**ZIC4 (Zinc finger protein ZIC 4) in Homo sapiens**

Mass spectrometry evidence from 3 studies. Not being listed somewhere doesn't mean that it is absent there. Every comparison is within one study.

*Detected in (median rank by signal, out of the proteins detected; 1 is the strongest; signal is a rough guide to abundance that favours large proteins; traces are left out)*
- medulloblastoma — #3800 of 8200 (1 study)
- medulloblastoma tumor — #3900 of 8300 (1 study)
- pancreatic cancer cells — #3400 of 6300 (1 study)

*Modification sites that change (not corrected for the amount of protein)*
- K202 acetylation (Q8N9L1): HDAC3 knockout with catalytically inactive HDAC3 vs wild type [human HAP1 cells]: 1.8× higher (n=3)